Immunoglobulin-binding protein 1 (IGBP1) in Homo sapiens (entries 1 to 232 of 696)

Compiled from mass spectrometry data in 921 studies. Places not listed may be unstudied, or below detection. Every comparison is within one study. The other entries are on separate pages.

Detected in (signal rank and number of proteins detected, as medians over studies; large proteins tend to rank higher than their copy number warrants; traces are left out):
HCT-15 cells: rank 690 of 5900 (2 studies, 240 to 1100)
NCI-H929 cells: rank 990 of 8500 (1 study)
SNU-423 cells: rank 890 of 6600 (1 study)
anterior lens capsule: rank 860 of 5500 (1 study)
SK-MEL-28 cells: rank 1300 of 11000 (1 study)
skull bone marrow: rank 880 of 4300 (1 study)
colon cancer cells: rank 1100 of 6100 (1 study)
H1299 cells: rank 1200 of 7300 (3 studies, 1100 to 1800)
SW620 cells: rank 1200 of 6500 (5 studies, 940 to 2000)
T-ALL cells: rank 1200 of 7500 (1 study)
PC-3 cells: rank 1200 of 6400 (9 studies, middle half 940 to 1600)
U1 cells (Homo sapiens with Human immunodeficiency virus 1): rank 1200 of 6400 (1 study)
1321N1 cells: rank 1600 of 11000 (1 study)
colon goblet cells: rank 1300 of 6800 (1 study)
JJN-3 cells: rank 1500 of 8400 (1 study)
LM3 cells: rank 1200 of 5300 (1 study)
H4 cells: rank 1200 of 5100 (1 study)
Purkinje cells: rank 980 of 3400 (1 study)
striatum: rank 500 of 840 (1 study)
OPM-2 cells: rank 1500 of 8100 (1 study)
SCC61 cells: rank 1000 of 3300 (1 study)
urothelial tumor cells: rank 1100 of 3700 (1 study)
ABC-1 cells: rank 1100 of 3300 (1 study)
subplate: rank 520 of 830 (1 study)
perirhinal cortex: rank 1300 of 4900 (1 study)
SW480 cells: rank 1500 of 6700 (8 studies, middle half 1200 to 2100)
A549-hACE2 cells (Homo sapiens with Severe acute respiratory syndrome coronavirus 2): rank 1500 of 6700 (1 study)
lymphoma cell lines: rank 1800 of 9100 (1 study)
red blood cells: rank 550 of 880 (2 studies, 550 to 560)
A549-ACE2 cells (Homo sapiens with Severe acute respiratory syndrome-related coronavirus): rank 1400 of 5700 (1 study)
HEK293A cells: rank 1200 of 4400 (1 study)
stem cell-derived islets: rank 1300 of 4700 (1 study)
Panc-1 cells: rank 1500 of 5900 (7 studies, 820 to 2200)
HCCLM3 cells: rank 1500 of 5800 (1 study)
VL-17A cells: rank 1500 of 6100 (1 study)
A549-hACE2 cells: rank 1600 of 6700 (1 study)
PANC-1 and stellate cell co-culture: rank 930 of 2200 (1 study)
vertebra: rank 1500 of 5700 (1 study)
oral squamous cell carcinoma: rank 1300 of 4600 (1 study)
LX-2 cells: rank 1700 of 7300 (2 studies, 1400 to 2000)
MRC-5 cells (Homo sapiens with Simian adenovirus Y25 with Severe acute respiratory syndrome coronavirus 2): rank 1600 of 5900 (1 study)
fibroblasts (Homo sapiens with human cytomegalovirus): rank 1600 of 6600 (1 study)
A549 cells (Homo sapiens with Influenza A virus): rank 1700 of 7100 (4 studies, 1300 to 3700)
HFFF2 cells: rank 1700 of 6700 (1 study)
substantia nigra: rank 1400 of 5000 (2 studies, 1300 to 1600)
exocrine pancreas parenchyma: rank 1600 of 5900 (1 study)
colon organoids: rank 1400 of 4800 (2 studies, 1300 to 1600)
MRC-5 cells: rank 1600 of 5900 (1 study)
A549 cells: rank 1600 of 6300 (27 studies, middle half 1400 to 2000)
pancreatic cancer cell lines: rank 1200 of 3500 (1 study)
A549 cells (Homo sapiens with Simian adenovirus Y25 with Severe acute respiratory syndrome coronavirus 2): rank 1700 of 6400 (1 study)
U937 cells: rank 1500 of 5400 (6 studies, 1100 to 3000)
hippocampal graft (Homo sapiens with Mus musculus): rank 1800 of 7600 (1 study)
JHOC-5 cells: rank 1700 of 6900 (2 studies, 1400 to 2000)
T24 cells: rank 1600 of 5700 (3 studies, 1100 to 2300)
H441 cells: rank 1900 of 7700 (2 studies, 1200 to 2500)
foreskin fibroblasts: rank 1800 of 7200 (1 study)
HT-29 cells: rank 1900 of 7500 (5 studies, 1400 to 2500)
OECM-1 cells: rank 1800 of 6700 (1 study)
HAP1 cells: rank 1800 of 7000 (12 studies, middle half 1600 to 2200)
A431/CCKBR cells: rank 1300 of 3500 (1 study)
NT2 cells: rank 1700 of 6100 (2 studies, 1200 to 2200)
EBC-1 cells: rank 1500 of 5000 (2 studies, 1100 to 2000)
RPMI-8226 cells: rank 1700 of 6200 (2 studies, 1400 to 2000)
SW480 and SW620 cells: rank 1300 of 3700 (1 study)
MD55A3 cells: rank 1900 of 7700 (1 study)
pelvis bone marrow: rank 1600 of 5500 (1 study)
SNU-C5 cells (Homo sapiens with Escherichia coli): rank 2100 of 9100 (1 study)
RC-K8 cells: rank 2000 of 7800 (1 study)
NCI-H660 cells: rank 2200 of 9500 (1 study)
SNU-C5 cells: rank 2000 of 8000 (1 study)
NCI-H23 cells: rank 1700 of 5400 (2 studies, 1100 to 2200)
HEK293 Flp-In cells: rank 2100 of 8400 (1 study)
pancreatic neuroendocrine neoplasm: rank 1900 of 7000 (1 study)
aortic endothelial cells: rank 2100 of 8600 (1 study)
sperm: rank 1500 of 4000 (7 studies, 1200 to 2300)
LS174T cells: rank 1600 of 4700 (2 studies, 1400 to 1700)
reticulocytes: rank 790 of 1200 (1 study)
lung endothelial cells: rank 2100 of 8500 (1 study)
hematopoietic stem cells: rank 1400 of 3500 (1 study)
cardiac endothelial cells: rank 2100 of 8400 (1 study)
U-87 MG cells: rank 1700 of 5200 (4 studies, 860 to 2200)
KMS-34 cells: rank 1600 of 4700 (1 study)
cancer-associated fibroblasts: rank 1900 of 6700 (2 studies, 1600 to 2200)
A431 cells: rank 1800 of 6200 (4 studies, 1600 to 3200)
pelvis: rank 1700 of 5400 (1 study)
urothelial cells (Homo sapiens with BK polyomavirus): rank 2000 of 7500 (1 study)
HUVEC-CS cells: rank 1800 of 5900 (1 study)
SQ20B cells: rank 1300 of 3200 (1 study)
blood outgrowth endothelial cells: rank 2200 of 8300 (1 study)
OE19 cells: rank 1400 of 3200 (1 study)
QBI-293 cells: rank 2000 of 7000 (1 study)
liver endothelial cells: rank 2200 of 8400 (1 study)
BxPC-3 cells: rank 1400 of 3300 (3 studies)
GAMG cells: rank 2000 of 7000 (2 studies, 1400 to 2500)
leukemic stem/progenitor cells: rank 2100 of 7800 (1 study)
KM12C cells: rank 2000 of 6800 (1 study)
LS1034 cells: rank 2100 of 7900 (1 study)
SCaBER cells: rank 1800 of 5400 (1 study)
U2OS cells: rank 1800 of 5400 (17 studies, middle half 1600 to 2200)
EGI-1 cells: rank 1800 of 5800 (1 study)
BeWo b30 cells: rank 1500 of 4000 (1 study)
sensorimotor cortex: rank 1400 of 3200 (1 study)
urothelial cells: rank 2100 of 7500 (1 study)
RCC4 cells: rank 1900 of 6300 (1 study)
NCI-H1975 cells: rank 2200 of 7900 (1 study)
vertebra bone marrow: rank 1800 of 5400 (1 study)
fibroblasts (Homo sapiens with Murine respirovirus): rank 2100 of 7300 (1 study)
RKO cells: rank 2000 of 7000 (5 studies, 1600 to 3500)
KM12SM cells: rank 2000 of 6700 (1 study)
A549-ACE2 cells (Homo sapiens with Severe acute respiratory syndrome coronavirus 2): rank 1800 of 5700 (3 studies, 1400 to 2300)
brain endothelial cells: rank 2200 of 8500 (1 study)
1BR3-hTERT cells: rank 2100 of 7400 (1 study)
BJ-5ta cells: rank 2000 of 6400 (1 study)
Caki-1 cells: rank 1300 of 2800 (2 studies, 1200 to 1400)
osteoblasts: rank 2100 of 7100 (1 study)
middle temporal gyrus: rank 1400 of 3200 (1 study)
kidney endothelial cells: rank 2300 of 8500 (1 study)
SNU-387 cells: rank 1900 of 6300 (2 studies, 1200 to 2700)
Hep3B2.1-7 cells: rank 2000 of 6600 (1 study)
pericytes (Homo sapiens with Severe acute respiratory syndrome coronavirus 2): rank 2000 of 6500 (1 study)
ES-2 cells: rank 1700 of 4800 (1 study)
AsPC-1 cells: rank 1600 of 4000 (3 studies, 1600 to 2000)
microglia: rank 2100 of 7200 (1 study)
143B cells: rank 1700 of 4500 (1 study)
monocytes: rank 1500 of 3900 (1 study)
premotor cortex: rank 1500 of 3700 (1 study)
entorhinal cortex: rank 1700 of 4800 (1 study)
HaCaT cells: rank 1700 of 4900 (6 studies, 1100 to 2700)
medulloblastoma tumor: rank 2300 of 8300 (1 study)
A549 cells (Homo sapiens with Human adenovirus C serotype 5): rank 1900 of 5600 (1 study)
pericytes (Homo sapiens with Human immunodeficiency virus 1 with Severe acute respiratory syndrome coronavirus 2): rank 2000 of 6500 (1 study)
BLM cells: rank 2200 of 7700 (1 study)
exocrine pancreas: rank 1900 of 5800 (2 studies)
coronary artery endothelial cells: rank 1700 of 4800 (2 studies, 1400 to 2100)
HFFF2 cells (Homo sapiens with Human betaherpesvirus 5): rank 2100 of 6800 (1 study)
CaOV3 cells: rank 1800 of 5000 (1 study)
umbilical vein endothelial cells: rank 1900 of 5900 (3 studies, 1000 to 3500)
meninges: rank 1400 of 3100 (1 study)
NCI-H292 cells: rank 2000 of 6000 (1 study)
CA1 region of hippocampus: rank 1900 of 5300 (1 study)
A-498 cells: rank 1900 of 5300 (2 studies, 1500 to 2300)
cancer cell lines: rank 2100 of 6900 (2 studies, 1300 to 2900)
Calu-3 cells (Homo sapiens with Severe acute respiratory syndrome coronavirus 2): rank 2200 of 7400 (4 studies, 2100 to 2900)
Flp-In 293 cells: rank 2200 of 7700 (1 study)
renal proximal tubular epithelial cells (Homo sapiens with BK polyomavirus): rank 2200 of 7500 (1 study)
H1975 cells: rank 1400 of 3000 (1 study)
THP-1 macrophages (Homo sapiens with Vaccinia virus): rank 2200 of 7200 (1 study)
intestinal organoid monolayers (Homo sapiens with microbial community): rank 2100 of 6300 (1 study)
AC16 cells: rank 2100 of 6500 (2 studies, 1700 to 2500)
blood platelets: rank 1600 of 3700 (2 studies, 1400 to 1700)
A549 cells (Homo sapiens with Influenza B virus): rank 1900 of 5300 (1 study)
skull: rank 1700 of 4200 (2 studies, 1600 to 1800)
SGBS preadipocytes: rank 1300 of 2600 (1 study)
thrombus: rank 1200 of 2300 (1 study)
colorectal adenoma: rank 1900 of 5200 (2 studies, 1800 to 1900)
OVSAHO cells: rank 1800 of 5000 (1 study)
bone marrow reticulocytes: rank 1100 of 1700 (1 study)
colorectal cancer organoids: rank 2100 of 6300 (2 studies, 1500 to 2700)
Caco-2 cells (Homo sapiens with Severe acute respiratory syndrome coronavirus 2): rank 1900 of 5100 (4 studies, 1400 to 2200)
AGS cells: rank 1900 of 5300 (3 studies, 1900 to 2100)
renal proximal tubular epithelial cells: rank 2300 of 7500 (1 study)
HFFF-TERT fibroblasts (Homo sapiens with human cytomegalovirus): rank 2000 of 5800 (1 study)
hippocampus: rank 1700 of 4200 (3 studies, 1300 to 1800)
AML cells: rank 2000 of 5800 (4 studies, 1200 to 3100)
white matter: rank 1600 of 3600 (3 studies, 350 to 3200)
peripheral blood mononuclear cells: rank 2100 of 6100 (4 studies, 1900 to 2600)
epidermis of skin equivalent: rank 1600 of 3700 (1 study)
LS180 cells: rank 2800 of 11000 (1 study)
kidney tubules: rank 1900 of 5000 (1 study)
HCT116 cells: rank 2000 of 5600 (30 studies, middle half 1600 to 2300)
HUVEC: rank 2200 of 6500 (5 studies, 1900 to 2500)
MDA-MB-468 cells: rank 2000 of 5600 (5 studies, 1800 to 2200)
A549 cells (Homo sapiens with Severe acute respiratory syndrome coronavirus 2): rank 1700 of 4100 (4 studies, 1200 to 2100)
glioblastoma cells: rank 2300 of 7200 (3 studies, 2100 to 2500)
HFF-1 cells: rank 2300 of 7200 (2 studies, 1700 to 2800)
naive pluripotent stem cells: rank 1800 of 4300 (1 study)
HEK293 cells: rank 2200 of 6900 (35 studies, middle half 2000 to 2900)
bronchial epithelial cells (Homo sapiens with Severe acute respiratory syndrome-related coronavirus): rank 2000 of 5400 (1 study)
bronchial epithelial cells (Homo sapiens with Severe acute respiratory syndrome coronavirus 2): rank 2000 of 5400 (1 study)
glioma stem cells: rank 2500 of 8500 (2 studies, 1500 to 3600)
hTERT RPE-1 cells: rank 2400 of 7800 (2 studies, 2200 to 2600)
LPS141 cells: rank 2200 of 6600 (1 study)
H1688 cells: rank 1300 of 2200 (1 study)
aortic smooth muscle cells: rank 2000 of 5300 (1 study)
SK-MEL-2 cells: rank 2200 of 6600 (1 study)
jejunal mucosa: rank 2200 of 6400 (1 study)
cerebral cortex: rank 2000 of 5500 (4 studies, 1100 to 3600)
GP2d cells: rank 2200 of 6200 (1 study)
skin fibroblasts: rank 1800 of 4500 (6 studies, 950 to 2600)
transplanted colon organoids: rank 1900 of 4700 (1 study)
U251 cells: rank 2000 of 5400 (3 studies, 1700 to 2200)
A375 cells: rank 2100 of 6000 (12 studies, middle half 1800 to 2300)
ALL-SIL cells: rank 1600 of 3300 (1 study)
CD4+CCR6+ T cells: rank 2000 of 5000 (1 study)
pluripotent stem cells: rank 2100 of 5600 (1 study)
dermal fibroblasts: rank 2100 of 5700 (7 studies, 1200 to 3400)
Merkel cell carcinoma xenograft tumor (Homo sapiens with Mus musculus): rank 2900 of 11000 (1 study)
skin organoid epidermis: rank 2300 of 7100 (1 study)
Jurkat cells: rank 2200 of 6300 (16 studies, middle half 1900 to 2600)
Calu-3 cells: rank 2400 of 7400 (2 studies, 2100 to 2700)
AMO-1 cells: rank 1800 of 3900 (2 studies, 1400 to 2100)
mature monocyte-derived dendritic cells (Homo sapiens with human herpesvirus 1): rank 1700 of 3800 (1 study)
WPMY-1 cells: rank 1600 of 3100 (1 study)
LP-1 cells: rank 2500 of 8100 (1 study)
HMy2.C1R cells: rank 2500 of 7700 (1 study)
mobilized peripheral blood CD34+ cells: rank 2600 of 8300 (1 study)
urothelial tumoroids: rank 1700 of 3800 (1 study)
RERF-LC-KJ cells: rank 1600 of 3300 (1 study)
SK-OV-3 cells: rank 2000 of 4800 (3 studies, 1500 to 3100)
epidermis: rank 1400 of 2400 (2 studies)
MFM223 and MDA-MB-231 cells: rank 2400 of 6900 (1 study)
A549-ACE2 cells: rank 2100 of 5700 (3 studies, 1400 to 2300)
MelJuSo cells: rank 2000 of 5000 (2 studies, 1700 to 2300)
NCI-H2030 cells: rank 2100 of 5600 (2 studies, 1400 to 2900)
thymus: rank 1600 of 3100 (1 study)
neural progenitor cells: rank 2400 of 7300 (3 studies, 630 to 2900)
iPSC-derived neural cells: rank 2600 of 8300 (1 study)
IMR-90 cells: rank 2500 of 7500 (1 study)
MOLM-13 cells: rank 2500 of 7600 (2 studies, 2400 to 2600)
KARPAS-45 cells: rank 1700 of 3400 (1 study)
cholangiocytes: rank 2500 of 7500 (1 study)
neuroblastoma cells: rank 1800 of 3800 (1 study)
LNCaP AI cells: rank 2400 of 6700 (1 study)
peripheral blood leukocytes: rank 1800 of 4100 (1 study)
mesenchymal stem cells: rank 2300 of 6300 (3 studies, 1700 to 2300)
breast tumor: rank 2000 of 4900 (3 studies, 1300 to 4200)
NIH:OVCAR-3 cells: rank 2000 of 4900 (1 study)
monocyte-derived macrophages: rank 2200 of 5800 (5 studies, 2000 to 3800)
organotypic epidermis: rank 2400 of 6700 (1 study)
SK-MEL-147 cells: rank 2600 of 8000 (1 study)
OCI-Ly1 cells: rank 2600 of 7900 (1 study)